## Sus scrofa SENP8 (SUMO peptidase family member, NEDD8 specific)

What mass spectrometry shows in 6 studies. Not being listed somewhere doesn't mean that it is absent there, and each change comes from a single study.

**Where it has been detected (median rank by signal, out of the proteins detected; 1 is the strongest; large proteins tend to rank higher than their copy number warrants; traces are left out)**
pancreas  no. 2800 of 6900 (1 study)
heart left ventricle  no. 2400 of 3500 (1 study)
longissimus dorsi muscle  no. 3100 of 5100 (1 study)
cerebral cortex  no. 3000 of 4600 (1 study)
right ventricle  no. 3400 of 5000 (1 study)
left atrium  no. 3600 of 5200 (1 study)
pancreatic ductal organoids  no. 4800 of 8300 (1 study)